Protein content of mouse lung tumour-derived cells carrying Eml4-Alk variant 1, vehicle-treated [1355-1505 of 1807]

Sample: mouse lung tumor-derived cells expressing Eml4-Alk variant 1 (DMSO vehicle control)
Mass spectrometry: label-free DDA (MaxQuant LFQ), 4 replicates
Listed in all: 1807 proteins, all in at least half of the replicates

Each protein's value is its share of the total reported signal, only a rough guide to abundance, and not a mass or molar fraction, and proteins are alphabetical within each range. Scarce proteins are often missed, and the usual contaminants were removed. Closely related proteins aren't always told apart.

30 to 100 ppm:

| Gene | Protein id | Protein |
| --- | --- | --- |
| Acsl5 | Q8JZR0 | Long-chain-fatty-acid--CoA ligase 5 |
| Add1 | Q9QYC0 | Alpha-adducin |
| Adk | P55264 | Adenosine kinase |
| Aldh3a2 | P47740 | Aldehyde dehydrogenase family 3 member A2 |
| Arl3 | Q9WUL7 | ADP-ribosylation factor-like protein 3 |
| Atad3a | Q925I1 | ATPase family AAA domain-containing protein 3A |
| Atp5f1d | Q9D3D9 | ATP synthase F(1) complex subunit delta, mitochondrial |
| Atp5po | Q9DB20 | ATP synthase peripheral stalk subunit OSCP, mitochondrial |
| Bcl2l1 | Q64373 | Bcl-2-like protein 1 |
| Cast | P51125 | Calpastatin |
| Cdk5 | P49615 | Cyclin-dependent kinase 5 |
| Cdk9 | Q99J95 | Cyclin-dependent kinase 9 |
| Celf1 | P28659 | CUGBP Elav-like family member 1 |
| Cenpv | Q9CXS4 | Centromere protein V |
| Cfl2 | P45591 | Cofilin-2 |
| Cip2a | Q8BWY9 | Protein CIP2A |
| Cope | O89079 | Coatomer subunit epsilon |
| Cpsf1 | Q9EPU4 | Cleavage and polyadenylation specificity factor subunit 1 |
| Ctsz | Q9WUU7 | Cathepsin Z |
| Dctn4 | Q8CBY8 | Dynactin subunit 4 |
| Diaph1 | O08808 | Protein diaphanous homolog 1 |
| Dpm1 | O70152 | Dolichol-phosphate mannosyltransferase subunit 1 |
| Eif2b3 | B1AUN3 | Translation initiation factor eIF2B subunit gamma |
| Emc2 | Q9CRD2 | ER membrane protein complex subunit 2 |
| Exosc10 | P56960 | Exosome complex component 10 |
| Fhod1 | Q6P9Q4 | FH1/FH2 domain-containing protein 1 |
| Fkbp10 | Q61576 | Peptidyl-prolyl cis-trans isomerase FKBP10 |
| Fkbp8 | O35465 | Peptidyl-prolyl cis-trans isomerase FKBP8 |
| Gmfb | Q9CQI3 | Glia maturation factor beta |
| Hexim1 | Q8R409 | Protein HEXIM1 |
| Igf2r | Q07113 | Cation-independent mannose-6-phosphate receptor |
| Iqgap2 | Q3UQ44 | Ras GTPase-activating-like protein IQGAP2 |
| Lama5 | Q61001 | Laminin subunit alpha-5 |
| Lmnb2 | P21619 | Lamin-B2 |
| Lrrc40 | Q9CRC8 | Leucine-rich repeat-containing protein 40 |
| Lrrc8c | Q8R502 | Volume-regulated anion channel subunit LRRC8C |
| Lsm8 | Q6ZWM4 | U6 snRNA-associated Sm-like protein LSm8 |
| M6pr | P24668 | Cation-dependent mannose-6-phosphate receptor |
| Maoa | Q64133 | Amine oxidase [flavin-containing] A |
| Map1b | P14873 | Microtubule-associated protein 1B |
| Marcks | P26645 | Myristoylated alanine-rich C-kinase substrate |
| Mcmbp | Q8R3C0 | Mini-chromosome maintenance complex-binding protein |
| Me2 | Q99KE1 | NAD-dependent malic enzyme, mitochondrial |
| Mob1a | Q921Y0 | MOB kinase activator 1A |
| Mphosph10 | Q810V0 | U3 small nucleolar ribonucleoprotein protein MPP10 |
| Mta1 | Q8K4B0 | Metastasis-associated protein MTA1 |
| Myo1b | P46735 | Unconventional myosin-Ib |
| Nae1 | Q8VBW6 | NEDD8-activating enzyme E1 regulatory subunit |
| Ncapg | E9PWG6 | Non-SMC condensin I complex, subunit G |
| Nckap1 | P28660 | Nck-associated protein 1 |
| Nle1 | Q8VEJ4 | Notchless protein homolog 1 |
| Nob1 | Q8BW10 | RNA-binding protein NOB1 |
| Nol10 | Q5RJG1 | Nucleolar protein 10 |
| Npm3 | Q9CPP0 | Nucleoplasmin-3 |
| Nt5c3b | Q3UFY7 | 7-methylguanosine phosphate-specific 5'-nucleotidase |
| Nup153 | E9Q3G8 | Nuclear pore complex protein Nup153 |
| Osbpl3 | Q9DBS9 | Oxysterol-binding protein-related protein 3 |
| Pgam5 | Q8BX10 | Serine/threonine-protein phosphatase PGAM5, mitochondrial |
| Pgp | Q8CHP8 | Glycerol-3-phosphate phosphatase |
| Picalm | Q7M6Y3 | Phosphatidylinositol-binding clathrin assembly protein |
| Plxnb2 | B2RXS4 | Plexin-B2 |
| Pmpcb | Q9CXT8 | Mitochondrial-processing peptidase subunit beta |
| Poldip3 | Q8BG81 | Polymerase delta-interacting protein 3 |
| Polr2h | Q923G2 | DNA-directed RNA polymerases I, II, and III subunit RPABC3 |
| Ppig | A2AR02 | Peptidyl-prolyl cis-trans isomerase G |
| Ppih | Q9D868 | Peptidyl-prolyl cis-trans isomerase H |
| Ppp1r18 | Q8BQ30 | Phostensin |
| Ppp1r7 | Q3UM45 | Protein phosphatase 1 regulatory subunit 7 |
| Ppp6c | Q9CQR6 | Serine/threonine-protein phosphatase 6 catalytic subunit |
| Preb | Q9WUQ2 | Guanine nucleotide-exchange factor SEC12 |
| Prkra | Q9WTX2 | Interferon-inducible double-stranded RNA-dependent protein kinase activator A |
| Prpf38b | Q80SY5 | Pre-mRNA-splicing factor 38B |
| Prrc2a | Q7TSC1 | Protein PRRC2A |
| Ptpn12 | P35831 | Tyrosine-protein phosphatase non-receptor type 12 |
| Pus1 | Q9WU56 | Pseudouridylate synthase 1 homolog |
| Pus7 | Q91VU7 | Pseudouridylate synthase 7 homolog |
| Q9D937 | Q9D937 | Uncharacterized protein C11orf98 homolog |
| Rabgap1 | A2AWA9 | Rab GTPase-activating protein 1 |
| Rad51ap1 | Q8C551 | RAD51-associated protein 1 |
| Ralb | Q9JIW9 | Ras-related protein Ral-B |
| Rbm12 | Q8R4X3 | RNA-binding protein 12 |
| Rbm15 | Q0VBL3 | RNA-binding protein 15 |
| S100a4 | P07091 | Protein S100-A4 |
| Scrib | Q80U72 | Protein scribble homolog |
| Sec24c | A0A286YDI8 | SEC24 homolog C, COPII coat complex component |
| Sec63 | Q8VHE0 | Translocation protein SEC63 homolog |
| Seh1l | Q8R2U0 | Nucleoporin SEH1 |
| Sh3glb1 | Q9JK48 | Endophilin-B1 |
| Slain2 | Q8CI08 | SLAIN motif-containing protein 2 |
| Slc12a7 | Q9WVL3 | Solute carrier family 12 member 7 |
| Slc2a1 | P17809 | Solute carrier family 2, facilitated glucose transporter member 1 |
| Smarce1 | O54941 | SWI/SNF-related matrix-associated actin-dependent regulator of chromatin subfamily E member 1 |
| Snx6 | Q6P8X1 | Sorting nexin-6 |
| Srp54 | P14576 | Signal recognition particle subunit SRP54 |
| Srsf9 | Q9D0B0 | Serine/arginine-rich splicing factor 9 |
| Stau1 | A2A5S3 | Double-stranded RNA-binding protein Staufen homolog 1 |
| Tax1bp3 | Q9DBG9 | Tax1-binding protein 3 |
| Thoc1 | Q8R3N6 | THO complex subunit 1 |
| Tp53bp1 | P70399 | TP53-binding protein 1 |
| Tpx2 | A2APB8 | Targeting protein for Xklp2 |
| Tsnax | Q9QZE7 | Translin-associated protein X |
| Ube3a | O08759 | Ubiquitin-protein ligase E3A |
| Ube4b | Q9ES00 | Ubiquitin conjugation factor E4 B |
| Ufd1 | P70362 | Ubiquitin recognition factor in ER-associated degradation protein 1 |
| Wdr26 | Q8C6G8 | WD repeat-containing protein 26 |
| Wfs1 | P56695 | Wolframin |
| Zc3h11a | Q6NZF1 | Zinc finger CCCH domain-containing protein 11A |

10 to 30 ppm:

| Gene | Accession | Description |
| --- | --- | --- |
| Aamp | Q3TJ22 | Angio-associated migratory cell protein |
| Aip | O08915 | AH receptor-interacting protein |
| Akr1b7 | P21300 | Aldo-keto reductase family 1 member B7 |
| Alg5 | Q9DB25 | Dolichyl-phosphate beta-glucosyltransferase |
| Arhgef1 | Q61210 | Rho guanine nucleotide exchange factor 1 |
| Brd2 | Q7JJ13 | Bromodomain-containing protein 2 |
| Cavin2 | Q63918 | Caveolae-associated protein 2 |
| Cdkn2aip | Q8BI72 | CDKN2A-interacting protein |
| Cycs | P62897 | Cytochrome c, somatic |
| Cyp51a1 | Q8K0C4 | Lanosterol 14-alpha demethylase |
| Decr1 | Q9CQ62 | 2,4-dienoyl-CoA reductase [(3E)-enoyl-CoA-producing], mitochondrial |
| Eif2b4 | Q61749 | Translation initiation factor eIF2B subunit delta |
| Eloc | P83940 | Elongin-C |
| Exosc4 | Q921I9 | Exosome complex component RRP41 |
| Fam50a/Fam50b | Q9WV03 | Protein FAM50A |
| Gfus | P23591 | GDP-L-fucose synthase |
| Glo1 | Q9CPU0 | Lactoylglutathione lyase |
| Gnai3 | Q9DC51 | Guanine nucleotide-binding protein G(i) subunit alpha-3 |
| Grsf1 | Q8C5Q4 | G-rich sequence factor 1 |
| Hmgb3 | O54879 | High mobility group protein B3 |
| Hpcal1/Hpca | P62748 | Hippocalcin-like protein 1 |
| Nop53 | Q8BK35 | Ribosome biogenesis protein NOP53 |
| Nploc4 | P60670 | Nuclear protein localization protein 4 homolog |
| Nsdhl | Q9R1J0 | Sterol-4-alpha-carboxylate 3-dehydrogenase, decarboxylating |
| Pgm3 | Q9CYR6 | Phosphoacetylglucosamine mutase |
| Pin1 | Q9QUR7 | Peptidyl-prolyl cis-trans isomerase NIMA-interacting 1 |
| Prrc2b | Q7TPM1 | Protein PRRC2B |
| Scamp2 | Q9ERN0 | Secretory carrier-associated membrane protein 2 |
| Scfd1 | Q8BRF7 | Sec1 family domain-containing protein 1 |
| Sec22b | O08547 | Vesicle-trafficking protein SEC22b |
| Sf3b4 | Q8QZY9 | Splicing factor 3B subunit 4 |
| Smyd5 | Q3TYX3 | Protein-lysine N-trimethyltransferase SMYD5 |
| Sptlc1 | O35704 | Serine palmitoyltransferase 1 |
| Srpra | Q9DBG7 | Signal recognition particle receptor subunit alpha |
| Supt6h | Q62383 | Transcription elongation factor SPT6 |
| Taok1 | Q5F2E8 | Serine/threonine-protein kinase TAO1 |
| Tomm34 | Q9CYG7 | Mitochondrial import receptor subunit TOM34 |
| Trim25 | Q61510 | E3 ubiquitin/ISG15 ligase TRIM25 |
| Trip12 | G5E870 | E3 ubiquitin-protein ligase TRIP12 |
| Tsn | Q62348 | Translin |
| Ubxn4 | Q8VCH8 | UBX domain-containing protein 4 |
| Utp20 | Q5XG71 | Small subunit processome component 20 homolog |
| Utp3 | Q9JI13 | Something about silencing protein 10 |
| Wdr75 | Q3U821 | WD repeat-containing protein 75 |